**Gallus gallus LOC107049991 EH domain containing 2 [A0A1D5PH79]**

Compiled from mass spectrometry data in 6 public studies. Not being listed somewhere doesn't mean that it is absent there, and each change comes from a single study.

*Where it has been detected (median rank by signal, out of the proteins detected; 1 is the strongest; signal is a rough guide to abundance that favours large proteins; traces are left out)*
- breast muscle [rank 260 of 400 (1 study)]
- bursa of Fabricius (Gallus gallus with Reticuloendotheliosis virus) [rank 1000 of 5600 (1 study)]
- embryonic fibroblasts [rank 1400 of 2300 (1 study)]
- liver [rank 3400 of 5300 (1 study)]

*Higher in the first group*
- day 15 vs day 1 of chondrogenic culture — chondrogenic micromass cultures from chicken embryonic limb bud chondroprogenitor cells — 2.5× (n=3)

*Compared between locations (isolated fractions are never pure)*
- migrasomes (collagen) vs cell body — Gallus gallus embryo cells — 2.1× higher (n=3)